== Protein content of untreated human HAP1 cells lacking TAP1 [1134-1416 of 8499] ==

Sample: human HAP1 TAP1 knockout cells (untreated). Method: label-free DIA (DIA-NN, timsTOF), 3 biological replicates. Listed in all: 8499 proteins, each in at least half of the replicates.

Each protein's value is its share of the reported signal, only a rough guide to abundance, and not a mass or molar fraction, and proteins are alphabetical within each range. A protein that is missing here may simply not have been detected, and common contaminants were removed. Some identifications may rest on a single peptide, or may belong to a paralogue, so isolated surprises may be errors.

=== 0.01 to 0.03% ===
gene	description
AAAS	Aladin
AASS	Alpha-aminoadipic semialdehyde synthase, mitochondrial
ABCF2	ATP-binding cassette sub-family F member 2
ACO1	Cytoplasmic aconitate hydratase
ACTB	Actin, cytoplasmic 1
ADD1	Alpha-adducin
AFG2A	ATPase family gene 2 protein homolog A
AFG3L2	Mitochondrial inner membrane m-AAA protease component AFG3L2
AGK	Acylglycerol kinase, mitochondrial
AKR1A1	Aldo-keto reductase family 1 member A1
ALDH1B1	Aldehyde dehydrogenase X, mitochondrial
ANAPC7	Anaphase-promoting complex subunit 7
ANP32E	Acidic leucine-rich nuclear phosphoprotein 32 family member E
ANXA7	Annexin A7
AP1G1	AP-1 complex subunit gamma-1
AP1M1	AP-1 complex subunit mu-1
APMAP	Adipocyte plasma membrane-associated protein
ARF5	ADP-ribosylation factor 5
ARGLU1	Arginine and glutamate-rich protein 1
ARL1	ADP-ribosylation factor-like protein 1
ARL2	ADP-ribosylation factor-like protein 2
ATP6V1B2	V-type proton ATPase subunit B, brain isoform
ATXN2L	Ataxin-2-like protein
BAX	Apoptosis regulator BAX
BCCIP	BRCA2 and CDKN1A-interacting protein
BRIX1	Ribosome biogenesis protein BRX1 homolog
BYSL	Bystin
BZW1	eIF5-mimic protein 2
CAPNS1	Calpain small subunit 1
CAPZA2	F-actin-capping protein subunit alpha-2
CARM1	Histone-arginine methyltransferase CARM1
CAT	Catalase
CBR4	3-oxoacyl-[acyl-carrier-protein] reductase
CBX5	Chromobox protein homolog 5
CCAR1	Cell division cycle and apoptosis regulator protein 1
CCDC6	Coiled-coil domain-containing protein 6
CCNK	Cyclin-K
CD2BP2	CD2 antigen cytoplasmic tail-binding protein 2
CEPT1	Choline/ethanolaminephosphotransferase 1
CHD8	Chromodomain-helicase-DNA-binding protein 8
CIAPIN1	Anamorsin
CIRBP	Cold-inducible RNA-binding protein
CISD1	CDGSH iron-sulfur domain-containing protein 1
CISD2	CDGSH iron-sulfur domain-containing protein 2
CKMT1A	Creatine kinase U-type, mitochondrial
CLTB	Clathrin light chain B
CNOT2	CCR4-NOT transcription complex subunit 2
COPS2	COP9 signalosome complex subunit 2
COPS8	COP9 signalosome complex subunit 8
CORO1B	Coronin-1B
COX5B	Cytochrome c oxidase subunit 5B, mitochondrial
COX7A2	Cytochrome c oxidase subunit 7A2, mitochondrial
CPNE1	Copine-1
CPT1A	Carnitine O-palmitoyltransferase 1, liver isoform
CRKL	Crk-like protein
CSK	Tyrosine-protein kinase CSK
CSNK1A1	Casein kinase I isoform alpha
CSTB	Cystatin-B
CSTF2	Cleavage stimulation factor subunit 2
CSTF3	Cleavage stimulation factor subunit 3
CTTN	Src substrate cortactin
CUL4B	Cullin-4B
CYC1	Cytochrome c1, heme protein, mitochondrial
DBNL	Drebrin-like protein
DCTN2	Dynactin subunit 2
DCXR	L-xylulose reductase
DDX19A	ATP-dependent RNA helicase DDX19A
DDX39A	ATP-dependent RNA helicase DDX39A
DDX47	Probable ATP-dependent RNA helicase DDX47
DECR1	2,4-dienoyl-CoA reductase [(3E)-enoyl-CoA-producing], mitochondrial
DHX30	ATP-dependent RNA helicase DHX30
DLG1	Disks large homolog 1
DNAJC10	DnaJ homolog subfamily C member 10
DNASE2	Deoxyribonuclease-2-alpha
DNM1L	Dynamin-1-like protein
DPP3	Dipeptidyl peptidase 3
DSG2	Desmoglein-2
DTYMK	Thymidylate kinase
DYNC1I2	Cytoplasmic dynein 1 intermediate chain 2
ECH1	Delta(3,5)-Delta(2,4)-dienoyl-CoA isomerase, mitochondrial
EDC4	Enhancer of mRNA-decapping protein 4
EDF1	Endothelial differentiation-related factor 1
EIF2B1	Translation initiation factor eIF2B subunit alpha
EIF3M	Eukaryotic translation initiation factor 3 subunit M
ELAC2	Zinc phosphodiesterase ELAC protein 2
ELOA	Elongin-A
ELP3	Elongator complex protein 3
EMC7	Endoplasmic reticulum membrane protein complex subunit 7
ENOPH1	Enolase-phosphatase E1
EPB41L2	Band 4.1-like protein 2
ERP44	Endoplasmic reticulum resident protein 44
EXOSC2	Exosome complex component RRP4
EXOSC9	Exosome complex component RRP45
F11R	Junctional adhesion molecule A
FADS2	Acyl-CoA 6-desaturase
FAH	Fumarylacetoacetase
FAM120A	Constitutive coactivator of PPAR-gamma-like protein 1
FANCI	Fanconi anemia group I protein
FBXO22	F-box only protein 22
FKBP8	Peptidyl-prolyl cis-trans isomerase FKBP8
FLNC	Filamin-C
FRK	Tyrosine-protein kinase FRK
FTH1	Ferritin heavy chain
GALK1	Galactokinase
GGH	Gamma-glutamyl hydrolase
GHITM	Growth hormone-inducible transmembrane protein
GIGYF2	GRB10-interacting GYF protein 2
GLG1	Golgi apparatus protein 1
GNAS	Guanine nucleotide-binding protein G(s) subunit alpha isoforms XLas
GPS1	COP9 signalosome complex subunit 1
GRB2	Growth factor receptor-bound protein 2
GYG1	Glycogenin-1
H1-3	Histone H1.3
HDAC1	Histone deacetylase 1
HDGF	Hepatoma-derived growth factor
HECTD1	E3 ubiquitin-protein ligase HECTD1
HLA-B	HLA class I histocompatibility antigen, B alpha chain
HLA-C	HLA class I histocompatibility antigen, C alpha chain
HMOX2	Heme oxygenase 2
HSD17B12	Very-long-chain 3-oxoacyl-CoA reductase
IGBP1	Immunoglobulin-binding protein 1
ISYNA1	Inositol-3-phosphate synthase 1
ITGB1	Integrin beta-1
ITGB6	Integrin beta-6
ITPA	Inosine triphosphate pyrophosphatase
KIF11	Kinesin-like protein KIF11
KTN1	Kinectin
LARS2	Leucine--tRNA ligase, mitochondrial
LAS1L	Ribosomal biogenesis protein LAS1L
LASP1	LIM and SH3 domain protein 1
LETM1	Mitochondrial proton/calcium exchanger protein
LIG3	DNA ligase 3
LRRC40	Leucine-rich repeat-containing protein 40
LSG1	Large subunit GTPase 1 homolog
LSM14A	Protein LSM14 homolog A
LSS	Lanosterol synthase
MAP2K1	Dual specificity mitogen-activated protein kinase kinase 1
MCMBP	Mini-chromosome maintenance complex-binding protein
MFAP1	Microfibrillar-associated protein 1
MGST1	Microsomal glutathione S-transferase 1
MMAB	Corrinoid adenosyltransferase MMAB
MOB1B/MOB1A	MOB kinase activator 1B
MOV10	Helicase MOV-10
MPDU1	Mannose-P-dolichol utilization defect 1 protein
MRPS22	Small ribosomal subunit protein mS22
MRRF	Ribosome-recycling factor, mitochondrial
NAMPT	Nicotinamide phosphoribosyltransferase
NCAPG	Condensin complex subunit 3
NDUFA13	NADH dehydrogenase [ubiquinone] 1 alpha subcomplex subunit 13
NDUFA8	NADH dehydrogenase [ubiquinone] 1 alpha subcomplex subunit 8
NDUFB11	NADH dehydrogenase [ubiquinone] 1 beta subcomplex subunit 11, mitochondrial
NDUFS1	NADH-ubiquinone oxidoreductase 75 kDa subunit, mitochondrial
NDUFS3	NADH dehydrogenase [ubiquinone] iron-sulfur protein 3, mitochondrial
NDUFV1	NADH dehydrogenase [ubiquinone] flavoprotein 1, mitochondrial
NEDD8	Ubiquitin-like protein NEDD8
NFYC	Nuclear transcription factor Y subunit gamma
NHERF1	Na(+)/H(+) exchange regulatory cofactor NHE-RF1
NHLRC2	NHL repeat-containing protein 2
NHP2	H/ACA ribonucleoprotein complex subunit 2
NIPSNAP1	Protein NipSnap homolog 1
NOC2L	Nucleolar complex protein 2 homolog
NOC4L	Nucleolar complex protein 4 homolog
NOP58	Nucleolar protein 58
NSFL1C	NSFL1 cofactor p47
NT5DC2	5'-nucleotidase domain-containing protein 2
NUDCD1	NudC domain-containing protein 1
NUDCD2	NudC domain-containing protein 2
NUP133	Nuclear pore complex protein Nup133
NUP160	Nuclear pore complex protein Nup160
NUP205	Nuclear pore complex protein Nup205
NUP214	Nuclear pore complex protein Nup214
NUP35	Nucleoporin NUP35
NUP88	Nuclear pore complex protein Nup88
NUP98	Nuclear pore complex protein Nup98-Nup96
OGFOD1	Prolyl 3-hydroxylase OGFOD1
OPA1	Dynamin-like GTPase OPA1, mitochondrial
PCK2	Phosphoenolpyruvate carboxykinase [GTP], mitochondrial
PCMT1	Protein-L-isoaspartate(D-aspartate) O-methyltransferase
PDAP1	28 kDa heat- and acid-stable phosphoprotein
PDCD10	Programmed cell death protein 10
PDCD11	Protein RRP5 homolog
PDLIM1	PDZ and LIM domain protein 1
PDLIM5	PDZ and LIM domain protein 5
PDXDC1	Pyridoxal-dependent decarboxylase domain-containing protein 1
PFDN1	Prefoldin subunit 1
PFDN6	Prefoldin subunit 6
PGM1	Phosphoglucomutase-1
PGM2	Phosphopentomutase
PHIP	PH-interacting protein
PICALM	Phosphatidylinositol-binding clathrin assembly protein
PIN1	Peptidyl-prolyl cis-trans isomerase NIMA-interacting 1
PITPNB	Phosphatidylinositol transfer protein beta isoform
PMPCA	Mitochondrial-processing peptidase subunit alpha
POLD2	DNA polymerase delta subunit 2
POLR2F	DNA-directed RNA polymerases I, II, and III subunit RPABC2
PPP1CC	Serine/threonine-protein phosphatase PP1-gamma catalytic subunit
PPP1R7	Protein phosphatase 1 regulatory subunit 7
PPP5C	Serine/threonine-protein phosphatase 5
PPP6C	Serine/threonine-protein phosphatase 6 catalytic subunit
PRCP	Lysosomal Pro-X carboxypeptidase
PREP	Prolyl endopeptidase
PRKAR2A	cAMP-dependent protein kinase type II-alpha regulatory subunit
PRPF3	U4/U6 small nuclear ribonucleoprotein Prp3
PRPSAP2	Phosphoribosyl pyrophosphate synthase-associated protein 2
PSAP	Prosaposin
PSMG2	Proteasome assembly chaperone 2
PTPN9	Tyrosine-protein phosphatase non-receptor type 9
RAB10	Ras-related protein Rab-10
RAB14	Ras-related protein Rab-14
RAE1	mRNA export factor RAE1
RANBP2	E3 SUMO-protein ligase RanBP2
RCN1	Reticulocalbin-1
RCN2	Reticulocalbin-2
RDX	Radixin
RIDA	2-iminobutanoate/2-iminopropanoate deaminase
RNMT	mRNA cap guanine-N(7) methyltransferase
RPA3	Replication protein A 14 kDa subunit
RRP9	U3 small nucleolar RNA-interacting protein 2
RRS1	Ribosome biogenesis regulatory protein homolog
RTRAF	RNA transcription, translation and transport factor protein
S100A10	Protein S100-A10
SAFB	Scaffold attachment factor B1
SAFB2	Scaffold attachment factor B2
SBDS	Ribosome maturation protein SBDS
SCAMP1	Secretory carrier-associated membrane protein 1
SCRIB	Protein scribble homolog
SEC13	Protein SEC13 homolog
SEC61A1	Protein transport protein Sec61 subunit alpha isoform 1
SEC61B	Protein transport protein Sec61 subunit beta
SELENOF	Selenoprotein F
SEPTIN2	Septin-2
SGTA	Small glutamine-rich tetratricopeptide repeat-containing protein alpha
SKIC8	Superkiller complex protein 8
SLC2A1	Solute carrier family 2, facilitated glucose transporter member 1
SLIRP	SRA stem-loop-interacting RNA-binding protein, mitochondrial
SMC3	Structural maintenance of chromosomes protein 3
SNRPB2	U2 small nuclear ribonucleoprotein B''
SNW1	SNW domain-containing protein 1
SORD	Sorbitol dehydrogenase
SRP68	Signal recognition particle subunit SRP68
SRP72	Signal recognition particle subunit SRP72
SRSF5	Serine/arginine-rich splicing factor 5
SSR3	Translocon-associated protein subunit gamma
SUCLG2	Succinate--CoA ligase [GDP-forming] subunit beta, mitochondrial
SUGP2	SURP and G-patch domain-containing protein 2
SUPT4H1	Transcription elongation factor SPT4
SURF4	Surfeit locus protein 4
SYPL1	Synaptophysin-like protein 1
TAF15	TATA-binding protein-associated factor 2N
TBL3	Transducin beta-like protein 3
TCOF1	Treacle protein
TELO2	Telomere length regulation protein TEL2 homolog
THUMPD1	THUMP domain-containing protein 1
TPD52	Tumor protein D52
TPD52L2	Tumor protein D54
TRAPPC3	Trafficking protein particle complex subunit 3
TSN	Translin
TSPAN3	Tetraspanin-3
TUBB2A	Tubulin beta-2A chain
TUBB3	Tubulin beta-3 chain
TXNRD1	Thioredoxin reductase 1, cytoplasmic
UBA6	Ubiquitin-like modifier-activating enzyme 6
UBFD1	Ubiquitin domain-containing protein UBFD1
UBL4A	Ubiquitin-like protein 4A
UCHL5	Ubiquitin carboxyl-terminal hydrolase isozyme L5
UFD1	Ubiquitin recognition factor in ER-associated degradation protein 1
UGP2	UTP--glucose-1-phosphate uridylyltransferase
UHRF1	E3 ubiquitin-protein ligase UHRF1
UQCRFS1	Cytochrome b-c1 complex subunit Rieske, mitochondrial
UTP18	U3 small nucleolar RNA-associated protein 18 homolog
UTP20	Small subunit processome component 20 homolog
WBP11	WW domain-binding protein 11
WDR5	WD repeat-containing protein 5
WDR75	WD repeat-containing protein 75
WDR82	WD repeat-containing protein 82
XPOT	Exportin-T
XRCC1	DNA repair protein XRCC1
YTHDF2	YTH domain-containing family protein 2
YTHDF3	YTH domain-containing family protein 3
ZC3H14	Zinc finger CCCH domain-containing protein 14
ZFAND5	AN1-type zinc finger protein 5
ZPR1	Zinc finger protein ZPR1
ZRANB2	Zinc finger Ran-binding domain-containing protein 2